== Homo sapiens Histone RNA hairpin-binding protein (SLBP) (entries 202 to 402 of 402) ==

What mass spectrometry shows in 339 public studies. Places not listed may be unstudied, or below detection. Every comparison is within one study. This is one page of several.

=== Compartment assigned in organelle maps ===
- nucleus [NCI-H1568 cells, NCI-H1975 cells, NCI-H2009 cells, NCI-H727 cells, THP-1 cells]

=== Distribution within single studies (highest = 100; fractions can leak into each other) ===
- haematopoietic and lymphoid cancer cell lines 100, prostate cancer cell lines 34, large intestine cancer cell lines 33, urinary tract cancer cells 32, down to thyroid cancer cells 13
- SKM-1 cells 100, NB4 cells 74, U-937 cells 73, EOL-1 cells 67, down to KG-1 cells 17
- SK-MEL-1 cells 100, SH-4 cells 48, SK-MEL-3 cells 36, A375 cells 22, down to G-361 cells 13
- NALL-1 cells 100, 380 cells 83, HAL-01 cells 77, COG-LL-319h cells 75, down to TALL-104 cells 34
- Jurkat cells 100, CAL-33 cells 96, HEK293T cells 53, SK-N-AS cells 47
- HCT116 cells 100, RPE1 cells 53, HEK293T cells 46, U2OS cells 37
- HLE cells 100, HLF cells 85, PH5CH hepatocytes 65, Huh7 cells 65, down to SNU-387 cells 17
- Jurkat cells 100, K562 cells 69, BLM cells 57, A431 cells 56, down to NCI-H1975 cells 24
- HLE cells 100, HLF cells 84, Huh7 cells 65, PH5CH cells 64, down to SNU-387 cells 16
- ES-2 cells 100, CaOV3 cells 29, A2780 cells 23, IGROV1 cells 21, down to KURAMOCHI cells 13

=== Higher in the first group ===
- 22Rv1 prostate cancer cells vs benign RWPE-1 cells, both in MEM, in human 22Rv1 prostate cancer cells vs human RWPE-1 benign prostate epithelial cells: 3.7x (n=3)
- gemcitabine (20 nM, 24 h) vs untreated, in human A375 melanoma cells: 2x (n=3)
- BRAF-inhibitor-resistant A375R vs parental A375, both DMSO-treated, in BRAF-inhibitor-resistant human A375R melanoma cells selected with PLX4032 vs human A375 melanoma cells: 2.2x (n=4)
- EBV infection (4 days) vs uninfected, in primary B cells isolated from human peripheral blood and cultured: 2.6x (n=3)
- EBV infection (7 days) vs uninfected, in primary B cells isolated from human peripheral blood and cultured: 2.1x (n=3)
- EBV infection (14 days) vs uninfected, in primary B cells isolated from human peripheral blood and cultured: 1.6x (n=3)
- EBV infection (28 days) vs uninfected, in primary B cells isolated from human peripheral blood and cultured: 1.9x (n=3)
- 5 µM FRB44 vs untreated, in patient-derived GNS166 glioma stem cells cultured as adherent neural stem cell cultures: 1.6x (n=4)
- indisulam (24 h) vs DMSO, in human HCT116 cells: 1.6x (n=6)
- MG132 vs untreated, in wild type, in cytosolic fraction of human HEK293 cells: 1.5x (n=3)
- hypoxia (1% O2, 1 week) vs normoxia (21% O2), in human HEK293 wild-type cells: 2.7x (n=3)
- MG132 vs DMSO in complete medium, in human HEK293T cells: 1.6x (n=4)
- MLN4924 vs DMSO in complete medium, in human HEK293T cells: 1.7x (n=4)
- MG132 vs DMSO in cysteine-free medium, in human HEK293T cells: 1.7x (n=4)
- MLN4924 vs DMSO in cysteine-free medium, in human HEK293T cells: 2x (n=4)
- MG132 (from 2 h after infection) vs no MG132, in vaccinia virus infection at 12 h, in human HFFF-TERT fibroblasts: 2.5x (n=3)
- NCGC-6782 (1 µM, 24 h) vs DMSO, in human HT-1080 cells: 3.8x (n=4)
- 6 h (S phase) vs 0 h after release from palbociclib arrest, in human hTERT-RPE-1 cells synchronised with palbociclib: 3.3x (n=2)
- 10 h (G2) vs 0 h after release from palbociclib arrest, in human hTERT-RPE-1 cells synchronised with palbociclib: 2.8x (n=2)
- 8 uM Bortezomib (4 h) vs untreated, proliferative cells, in human IMR90 lung fibroblasts: 1.6x (n=4)
- 8 uM Bortezomib (4 h) vs untreated, senescent cells, in human IMR90 lung fibroblasts: 1.8x (n=4)
- iPSC 201B7 vs parental dermal fibroblasts, in human induced pluripotent stem cells 201B7 vs human dermal fibroblasts HDF1388 in culture: quantified only in iPSC (n=3)
- apical-out suspension culture vs Matrigel culture, both in differentiation medium for 6 days, in human jejunal enteroids derived from adult stem cells: 3.4x (n=4)
- chronic BRAF-inhibitor resistant vs parental, both DMSO-treated, in human K029A melanoma cells: 2x (n=3)
- pitavastatin plus GGPP vs pitavastatin alone, in BRAF-inhibitor resistant cells, in human K029A melanoma cells: 1.7x (n=3)
- LNCaP prostate cancer cells vs benign RWPE-1 cells, both in MEM, in human LNCaP prostate cancer cells vs human RWPE-1 benign prostate epithelial cells: 2.4x (n=3)
- large cell carcinoma vs adenocarcinoma, in early-stage non-small cell lung cancer tumours: 1.3x (n=22)
- large cell neuroendocrine carcinoma vs adenocarcinoma, in early-stage non-small cell lung cancer tumours: 1.6x (n=10)
- long-term estrogen-deprived (LTED) vs parental, both serum-starved and unstimulated, in human MCF7 breast cancer cells: 1.6x (n=3)
- tamoxifen-resistant (TAMR) vs parental, both serum-starved and unstimulated, in human MCF7 breast cancer cells: 1.8x (n=3)
- long-term estrogen-deprived (LTED) cells in their own estrogen-free medium vs parental cells in normal medium, in human MCF7 breast cancer cells: 1.7x (n=3)
- wild-type CXCR4 overexpression vs control, in human MDA-MB-231 breast cancer cells: 18x (n=3)
- ALAS1 sgRNA vs scrambled sgRNA, 4 days after doxycycline, in human OCI-AML3 acute myeloid leukemia cells with doxycycline-induced sgRNA expression: 1.7x (n=4)
- 3 nM carfilzomib (16 h) vs DMSO, in human OPM2 multiple myeloma cells: 2.3x (n=3)
- PRLX-93936 (500 nM, 6 h) vs DMSO, in human PANC-1 pancreatic cancer cells: 1.5x (n=2)
- 5 uM brequinar (24 h) vs DMSO, in human PaTu-8902 pancreatic cancer cells: 1.4x (n=3)
- 5 uM brequinar (7 days) vs DMSO, in human PaTu-8902 pancreatic cancer cells: 1.6x (n=3)
- 5 uM brequinar (24 h) vs DMSO, in human PaTu-8988T pancreatic cancer cells: 1.5x (n=3)
- VZV infection (48 h) vs uninfected, in human SK-N-BE2 neuroblastoma cells: 2.8x (n=12)
- VZV infection (22 h) vs uninfected, in human SK-N-BE2 neuroblastoma cells: 1.6x (n=4)
- VZV infection (30 h) vs uninfected, in human SK-N-BE2 neuroblastoma cells: 1.7x (n=4)

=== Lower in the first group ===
- 6 Gy irradiation (48 h) vs untreated, in PBRM1 knockout cells, in human 1BR3-hTERT immortalized fibroblasts: 7x (n=2)
- PeS-9 (4 µM, 4 h) vs DMSO vehicle, in human 22Rv1 prostate cancer cells: 1.5x (n=3)
- PeS-9 (4 µM, 48 h) vs DMSO vehicle, in human 22Rv1 prostate cancer cells: 1.6x (n=3)
- vemurafenib (24 h) vs untreated, in human A375 melanoma cells: 2.4x (n=3)
- riboflavin-deficient vs 1 µM riboflavin medium, 144 h, in human A375 melanoma cells: 2.1x (n=5)
- gefitinib (24 h) vs untreated, both with control siRNA, in human A431 epidermoid carcinoma cells: 1.3x (n=3)
- gefitinib (48 h) vs untreated, both with control siRNA, in human A431 epidermoid carcinoma cells: 1.7x (n=3)
- gefitinib (48 h) vs untreated, both with BCL6 siRNA, in human A431 epidermoid carcinoma cells: 1.3x (n=3)
- SARS-CoV-2 infection (24 h) vs uninfected, in human A549-ACE2 cells: 1.4x (n=2)
- doxycycline-induced EWSR1-FLI1 knockdown vs untreated, in human A673 Ewing sarcoma cells with doxycycline-inducible EWSR1-FLI1 shRNA: 2.6x (n=3)
- LPS (24 h) vs untreated, in differentiated polarized monolayers of human ARPE-19 cells: 1.3x (n=3)
- tazemetostat vs DMSO, wild-type HIV-1 infection, in human CD4+ T cells infected in vitro with wild-type HIV-1: 1.5x (n=6)
- doxycycline-induced EWSR1-FLI1 knockdown vs untreated, in human CHLA-10 Ewing sarcoma cells with doxycycline-inducible EWSR1-FLI1 shRNA: 2.3x (n=3)
- differentiated cells vs stem cells, in differentiated epithelial cells of human colon organoids grown in vitro vs stem cells of human colon organoids grown in vitro: 1.5x (n=3)
- interferon gamma (600 ng/ml, 48 h) vs DMSO vehicle control, in colorectal cancer patient-derived organoid cells expanded in culture: 3.4x (n=3)
- cortical organoids (IDMA medium) vs undifferentiated iPSCs, in 10-week cortical organoids differentiated from human induced pluripotent stem cells vs human induced pluripotent stem cells (UCLiOO017-A-1 line): quantified only in iPSC (n=3)
- covalent PIN1 inhibitor CL41 vs DMSO, in cultured human cells: 1.5x (n=2)
- Torin plus ATR inhibitor vs Torin alone, in cultured human cells (FamB set): 1.6x (n=4)
- 14 days of differentiation (PBS) vs undifferentiated, in human neural stem cells differentiated in culture for 14 days vs human neural stem cells in culture: 1.8x (n=3)
- GC7 vs untreated, in human DU145 prostate cancer cells: 1.9x (n=3)
- orthochromatic stage vs polychromatophilic stage, in FACS-sorted erythroid cells from in vitro differentiation of human CD34+ hematopoietic stem and progenitor cells: 2.9x (n=4)
- doxycycline-induced EWSR1-FLI1 knockdown vs untreated, in human EW-1 Ewing sarcoma cells with doxycycline-inducible EWSR1-FLI1 shRNA: 2x (n=3)
- HSV-1 infection 72 h vs 0 h, in human gingival fibroblasts cultured in vitro: 1.6x (n=3)
- YRDC knockdown vs control knockdown, both in high threonine medium, in human GSC456 glioblastoma stem cells: 1.4x (n=4)
- gefitinib-resistant HCC827/GR vs parental HCC827, in human HCC827 lung adenocarcinoma cells: 3.4x (n=3)
- miR-195-5p mimic vs negative control mimic, in human HCT116 colorectal cancer cells: 1.5x (n=3)
- miR-497-5p mimic vs negative control mimic, in human HCT116 colorectal cancer cells: 1.5x (n=3)
- BI03058451 (1 µM, 24 h) vs DMSO, in human HEK293 cells: 2x (n=3)
- cycloheximide (100 µg/ml, 24 h) vs DMSO, in human HEK293 cells: 2.4x (n=3)
- CC-885 (1 µM, 24 h) vs DMSO, in human HEK293 cells: 2.2x (n=3)
- chronic heat stress 39 °C for 4 days vs 37 °C, wild type, in human HEK293T cells: 1.5x (n=3)
- chronic heat stress 39 °C for 4 days vs 37 °C, Hsp90α knockout, in human HEK293T cells: 1.7x (n=3)
- PNPLA3-I148M vs wild-type PNPLA3, in human Hep3B hepatoma cells with endogenous PNPLA3 (HiBiT-tagged): 1.5x (n=8)
- PNPLA3-I148M vs wild-type PNPLA3, both treated with oleic acid for 16 h, in human Hep3B hepatoma cells with endogenous PNPLA3 (HiBiT-tagged): 1.8x (n=8)
- venetoclax-azacitidine resistant subline vs parental, in human HL-60 acute myeloid leukemia cells: 1.8x (n=4)
- Torin2 (24 h) vs DMSO, in human HMC3 microglial cells: 2x (n=3)
- RSL3 vs vehicle (DMSO), in human HT-1080 fibrosarcoma cells: 1.8x (n=3)
- PHD2 and GSTP1 double knockout vs control, in human HT29 colorectal cancer cells: 1.7x (n=3)
- Inflachromene (5 days) vs untreated, in proliferative early-passage human IMR90 lung fibroblasts: quantified only in untreated (n=3)
- DMAG-17 (3 days) vs untreated, in proliferative early-passage human IMR90 lung fibroblasts: 2.9x (n=3)
- serum starvation (0.01% FBS, 1 day) vs complete medium, in proliferative early-passage human IMR90 lung fibroblasts: 3.6x (n=3)
- hydrogen peroxide (2 h, lysed 24 h later) vs untreated, in proliferative early-passage human IMR90 lung fibroblasts: 3.3x (n=3)
- replicative senescence vs proliferative, in human IMR90 lung fibroblasts: 1.8x (n=4)
- replicative senescence vs proliferative, both treated with 8 uM Bortezomib for 4 h, in human IMR90 lung fibroblasts: 1.6x (n=4)
- Ngn2-induced neurons (18 days) vs hiPSCs, in human hiPSC-derived Ngn2-induced neurons vs human hiPSCs: 3.8x (n=2)
- day 17 of differentiation vs day 0, in human induced pluripotent stem cells differentiated into keratinocytes in culture: 2x (n=5)
- HSV-1 (MOI 1, 5 days) vs mock infection, in human iPSC-derived (KOLF2.1J) neurons differentiated for 21 days: 3.8x (n=3)
- day 7 of differentiation vs day 0 iPSCs, in human Ff-I01 iPSCs differentiated into hepatocyte-like cells in 2D culture: 1.5x (n=3)
- day 13 of differentiation vs day 0 iPSCs, in human Ff-I01 iPSCs differentiated into hepatocyte-like cells in 2D culture: 2.7x (n=3)
- day 17 of differentiation vs day 0 iPSCs, in human Ff-I01 iPSCs differentiated into hepatocyte-like cells in 2D culture: 3.8x (n=2)
- day 21 of differentiation vs day 0 iPSCs, in human Ff-I01 iPSCs differentiated into hepatocyte-like cells in 2D culture: 4.1x (n=3)
- pitavastatin (24 h) vs DMSO, in BRAF-inhibitor resistant cells, in human K029A melanoma cells: 1.7x (n=3)
- differentiation day 1 (24 h) vs proliferating myoblasts (day -1), in immortalized human KM155C25 skeletal muscle satellite cells: 2x (n=3)
- differentiation day 2 (48 h) vs proliferating myoblasts (day -1), in immortalized human KM155C25 skeletal muscle satellite cells: 2.6x (n=3)
- differentiation day 3 (72 h) vs proliferating myoblasts (day -1), in immortalized human KM155C25 skeletal muscle satellite cells: 2.8x (n=3)
- differentiation day 4 (96 h) vs proliferating myoblasts (day -1), in immortalized human KM155C25 skeletal muscle satellite cells: 2.8x (n=3)
- 10 nM R1881 vs ethanol vehicle, in human LNCaP cells grown in charcoal-stripped serum medium: 4.7x (n=3)
- STARD7 shRNA knockdown vs control shRNA, in human MCF7 breast cancer cells: 4.5x (n=3)
- cisplatin-resistant vs cisplatin-sensitive, in human MDA-MB-231 triple-negative breast cancer cells: 1.6x (n=3)
- palbociclib (7 days) vs DMSO, in serum-containing medium, in human MDA-MB-231 breast cancer cells: 2.6x (n=2)
- palbociclib (7 days) vs DMSO, serum-free medium for the last 24 h, in human MDA-MB-231 breast cancer cells: 2.3x (n=3)
- talazoparib (50 nM, 48 h) vs DMSO, in human MEL202 uveal melanoma cells with SF3B1 R625G mutation: 1.8x (n=3)
- JPH203 vs untreated, in human MIA PaCa-2 pancreatic cancer cells: 1.6x (n=3)
- palbociclib (24 h) vs DMSO, in human MM.1S multiple myeloma cells: 2.5x (n=2)
- YKL-06-102 (24 h) vs DMSO, in human MM.1S multiple myeloma cells: 2.4x (n=2)
- dexamethasone vs solvent control, in human MM1.S multiple myeloma cells: 1.8x (n=4)
- dexamethasone plus spironolactone 10 µM vs solvent control, in human MM1.S multiple myeloma cells: 2x (n=4)
- E14 (1 µM, 18 h) vs DMSO, in human MM.1S multiple myeloma cells: 1.5x (n=4)
- ALKAL2 with lorlatinib vs ALKAL2 alone, 24 h, in human NB1 neuroblastoma cells: 2.2x (n=2)
- IFN-γ (48 h) vs no IFN-γ, both with PTP4A1 siRNA, in human NCI-H1944 lung adenocarcinoma cells: 1.6x (n=3)
- doxycycline-induced CDS2 knockout vs DMSO vehicle, in human OMM2.5 uveal melanoma cells expressing Cas9 with a doxycycline-inducible CDS2 sgRNA: 2.2x (n=3)
- RMC-7977 (24 h) vs DMSO, in human PANC-1 pancreatic cancer cells: 1.8x (n=3)
- RMC-7977 (168 h) vs DMSO, in human PANC-1 pancreatic cancer cells: 2x (n=3)
- sotorasib (3 days) vs DMSO, in human pancreatic ductal adenocarcinoma cells: 1.7x (n=3)
- day 59 duct-like organoids vs day 13 pancreatic progenitors, in pancreatic cells differentiated in vitro from human embryonic stem cell line HUES8: 1.9x (n=3)
- doxycycline-induced EWSR1-FLI1 knockdown vs untreated, in human RD-ES Ewing sarcoma cells with doxycycline-inducible EWSR1-FLI1 shRNA: 1.7x (n=3)
- FT671 vs DMSO, undifferentiated, in human SH-SY5Y neuroblastoma cells: 6x (n=3)
- differentiation for 10 days vs undifferentiated, wild type, in human SH-SY5Y neuroblastoma cells: 1.8x (n=3)
- 10-fold excess cysteine vs complete medium (24 h), in human SKBR3 cells: 1.9x (n=3)
- doxycycline-induced EWSR1-FLI1 knockdown vs untreated, in human SK-ES-1 Ewing sarcoma cells with doxycycline-inducible EWSR1-FLI1 shRNA: 2.3x (n=3)
- hypoxia vs normoxia, both at pH 6.4, in human SW1222 colorectal cancer cells: 4.4x (n=3)
- acidic pH 6.4 vs pH 7.4, both in hypoxia, in human SW1222 colorectal cancer cells: 3x (n=3)
- prostratin vs untreated, in human U1 promonocytic cells latently infected with HIV-1: 1.4x (n=3)
- temozolomide for 6 days vs untreated, in human U251 glioblastoma cells under continuous temozolomide treatment: 1.7x (n=5)
- temozolomide for 10 days vs untreated, in human U251 glioblastoma cells under continuous temozolomide treatment: 2x (n=5)
- TBXT-inhibiting DARPin D4 vs control DARPin E3_5, both with IGFBP3 knockout, in human UM-Chor1 chordoma cells expressing Cas9: 2.3x (n=3)
- 100 mM ethanol for 48 h vs untreated, in human VL-17A cells (HepG2 derivative overexpressing alcohol dehydrogenase and CYP2E1): 2x (n=5)
- aging vs control, in human WI-38 fibroblast cells: 4.3x

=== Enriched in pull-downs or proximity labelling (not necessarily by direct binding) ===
- XIST RNA FISH+ labeling vs control, in streptavidin pull-downs of biotinylated proteins from fixed human cultured cells: 2.2x (n=3)
- BirA*-FTO pull-down vs NLS-BirA*, in streptavidin BioID pull-downs from human HEK293 T-REx Flp-In cells: 2.3x (n=4)
- BirA*-ALKBH5 pull-down vs BirA* alone, in streptavidin BioID pull-downs from human HEK293 T-REx Flp-In cells: quantified only in ALKBH5 bait (n=3)
- full-length RNPS1-UltraID vs NLS-UltraID control, in streptavidin pull-downs of biotinylated proteins from human HEK293 Flp-In T-REx cells expressing Myc-UltraID constructs: quantified only in RNPS1 full-length (n=4)
- GATAD1 S102A pull-down vs non-induced control, in anti-FLAG pull-downs from human Flp-In T-REx HEK-293 cells expressing BirA-FLAG-GATAD1: 2.1x (n=3)
- GFP-SPP anti-GFP pull-down vs GFP alone anti-GFP pull-down, in immunoprecipitates from human HEK293T cells: quantified only in anti-GFP, GFP-SPP (n=3)
- Flag-YTHDC1 pull-down vs empty vector pull-down, in anti-FLAG pull-downs from human HEK293T cells: 8x (n=3)
- probe BG135 pull-down vs control beads, in streptavidin bead pull-downs from lysate of human INA-6 myeloma cells: 2.6x (n=3)
- EVI1 IP vs IgG IP, in 4x PLASS control cells, in anti-EVI1 immunoprecipitates from nuclear lysates of human MUTZ3 cells vs IgG control immunoprecipitates from nuclear lysates of human MUTZ3 cells: quantified only in EVI1 IP PLASS (n=3)
- EVI1 IP vs IgG IP, in 4x PLDLS cells, in anti-EVI1 immunoprecipitates from nuclear lysates of human MUTZ3 cells vs IgG control immunoprecipitates from nuclear lysates of human MUTZ3 cells: quantified only in EVI1 IP PLDLS (n=3)
- poly(I:C) vs poly(C), in nucleic acid affinity pull-downs from lysates of human THP-1 cells: 6.7x (n=4)

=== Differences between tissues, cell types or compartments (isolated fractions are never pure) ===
- immortalized HCMEC/D3 cells vs primary HBMVEC, in Homo sapiens: 1.6x higher (n=3)
- HepG2 cells vs PH5CH hepatocytes, in Homo sapiens: 1.5x lower (n=3)
- HLE cells vs PH5CH hepatocytes, in Homo sapiens: 1.5x higher (n=3)
- HT-29 cells vs iPSCs, in Homo sapiens: 2.1x higher (n=3)
- KURAMOCHI vs CAOV3 cells, in Homo sapiens: 2x lower (n=6)
- PC3 vs 22RV1 cells, both vehicle controls in full medium, in Homo sapiens: 5.2x lower (n=2)
- RKO cells vs iPSCs, in Homo sapiens: 2.2x higher (n=3)

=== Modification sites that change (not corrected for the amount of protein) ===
- S111 phosphorylation (Q14493): bFGF (50 ng/ml, 5 min) vs PBS, both with DMSO pretreatment, in human D425 medulloblastoma cells: 1.5x higher (n=3)
- S111 phosphorylation (Q14493): okadaic acid vs untreated, in human retinal pigment epithelial cells: 1.7x higher (n=3)
- S182 phosphorylation (Q14493): MRTX1257 (24 h) vs DMSO, in human NCI-H358 lung cancer cells: 2.3x lower (n=4)
- S182 phosphorylation (Q14493): activation for 6 h vs unstimulated, in human Jurkat T cells: 2.4x higher (n=3)
- S182 phosphorylation (Q14493): PIM3 overexpression vs control, in human liver cancer cells: 2x higher (n=3)
- S182 phosphorylation (Q14493): okadaic acid vs untreated, in human retinal pigment epithelial cells: 1.6x higher (n=3)
- S182 phosphorylation (Q14493): LB-100 (4 µM, 12 h) vs untreated, in human SW-480 colorectal adenocarcinoma cells: 2.7x higher (n=4)
- S182 phosphorylation (Q14493): MRTX1257 (24 h) vs DMSO, in human SW837 colorectal cancer cells: 1.6x lower (n=4)
- S20 phosphorylation (Q14493): HBSS starvation (1 h) vs fed DMEM, in human A549 cells: 1.7x higher (n=6)
- S20 phosphorylation (Q14493): 10% serum (10 min) vs untreated, in human DLD-1 cells: 2.8x lower (n=4)
- S20 phosphorylation (Q14493): orthochromatic stage vs polychromatophilic stage, in FACS-sorted erythroid cells from in vitro differentiation of human CD34+ hematopoietic stem and progenitor cells: 4.5x lower (n=4)
- S20 phosphorylation (Q14493): cisplatin for 24 h vs untreated, V5-CT45 cells, in human OVCAR5 ovarian cancer cells: 1.7x higher (n=4)
- S20 phosphorylation (Q14493): USP7 inhibitor (2 h) vs untreated, in human retinal pigment epithelial cells: 1.4x lower (n=3)
- S20 phosphorylation (Q14493): USP7 inhibitor (4 h) vs untreated, in human retinal pigment epithelial cells: 1.4x lower (n=2)
- S20 phosphorylation (Q14493): okadaic acid vs untreated, in human retinal pigment epithelial cells: 1.4x lower (n=3)
- S20 phosphorylation (Q14493): DYRK1A(WT)-SFB overexpression vs parental, in human RPE-1 retinal pigment epithelial cells: 2x lower (n=4)
- S20 phosphorylation (Q14493): kinase-dead DYRK1A(K188R)-SFB vs wild-type DYRK1A-SFB overexpression, in human RPE-1 retinal pigment epithelial cells: 1.8x higher (n=4)
- S20 phosphorylation (Q14493): lipid-tethered Siglec-9 glycopolypeptide vs vehicle, both with LPS for 5 min, in CMAS knockout THP-1 macrophages stimulated with LPS: 1.4x higher (n=3)
- S20 and/or S23 phosphorylation (Q14493): CT45 siRNA vs control siRNA, carboplatin, in human 59M ovarian cancer cells: 2x higher (n=4)
- S20 and/or S23 phosphorylation (Q14493): monkeypox virus infection (24 h) vs mock, in human foreskin fibroblast HFF-1 cells: 2.6x higher (n=5)
- S20 and/or S23 phosphorylation (Q14493): copanlisib plus subasumstat (24 h) vs vehicle control (24 h), in human pancreatic ductal adenocarcinoma cells: 1.6x lower (n=3)
- S23 phosphorylation (Q14493): 10% serum (10 min) vs untreated, in human DLD-1 cells: 1.7x lower (n=4)
- S23 phosphorylation (Q14493): orthochromatic stage vs polychromatophilic stage, in FACS-sorted erythroid cells from in vitro differentiation of human CD34+ hematopoietic stem and progenitor cells: 5x lower (n=4)
- S23 phosphorylation (Q14493): MRTX1257 (24 h) vs DMSO, in human NCI-H358 lung cancer cells: 2.3x lower (n=4)
- S23 phosphorylation (Q14493): MRTX1257 (72 h) vs DMSO, in human NCI-H358 lung cancer cells: 1.8x higher (n=4)
- S23 phosphorylation (Q14493): activation for 18 h vs unstimulated, in human Jurkat T cells: 1.9x lower (n=3)
- S23 phosphorylation (Q14493): MRTX1257 (24 h) vs DMSO, in human MIA PaCa-2 pancreatic cancer cells: 1.7x lower (n=4)
- S23 phosphorylation (Q14493): vvDD-IL2 vaccinia virus infection vs mock, in human PANC-1 pancreatic carcinoma cells: 1.7x lower (n=4)
- S23 phosphorylation (Q14493): USP7 inhibitor (2 h) vs untreated, in human retinal pigment epithelial cells: 1.4x lower (n=3)
- S23 phosphorylation (Q14493): USP7 inhibitor (4 h) vs untreated, in human retinal pigment epithelial cells: 1.4x lower (n=2)
- S23 phosphorylation (Q14493): okadaic acid vs untreated, in human retinal pigment epithelial cells: 1.4x lower (n=3)
- S23 phosphorylation (Q14493): DYRK1A(WT)-SFB overexpression vs parental, in human RPE-1 retinal pigment epithelial cells: 3.4x lower (n=4)
- S23 phosphorylation (Q14493): kinase-dead DYRK1A(K188R)-SFB vs wild-type DYRK1A-SFB overexpression, in human RPE-1 retinal pigment epithelial cells: 3.1x higher (n=4)
- S23 phosphorylation (Q14493): MRTX1257 (24 h) vs DMSO, in human SW837 colorectal cancer cells: 1.4x lower (n=4)
- S247 phosphorylation (Q14493): cisplatin for 24 h vs untreated, V5 control cells, in human OVCAR5 ovarian cancer cells: quantified only in V5 untreated (n=4)
- S247 phosphorylation (Q14493): USP7 inhibitor (4 h) vs untreated, in human retinal pigment epithelial cells: 1.6x lower (n=2)
- S7 phosphorylation (Q14493): vvDD-IL2 vaccinia virus infection vs mock, in human PANC-1 pancreatic carcinoma cells: 1.4x higher (n=4)
- T171 phosphorylation (Q14493): 30 min anti-IgM stimulation vs unstimulated, both with DMSO solvent, in human BL-2 Burkitt lymphoma cells: 1.3x lower (n=2)
- T62 phosphorylation (Q14493): HBSS starvation (1 h) vs fed DMEM, in human A549 cells: 2x lower (n=6)
- T62 phosphorylation (Q14493): 30 min anti-IgM stimulation vs unstimulated, both with DMSO solvent, in human BL-2 Burkitt lymphoma cells: 1.8x lower (n=2)
- T62 phosphorylation (Q14493): MRTX1257 (24 h) vs DMSO, in human NCI-H358 lung cancer cells: 4.3x lower (n=4)
- T62 phosphorylation (Q14493): 10% serum (10 min) vs untreated, in human MIA PaCa-2 cells: 4.8x lower (n=4)
- T62 phosphorylation (Q14493): LB-100 (4 µM, 12 h) vs untreated, in human SW-480 colorectal adenocarcinoma cells: 3.2x higher (n=4)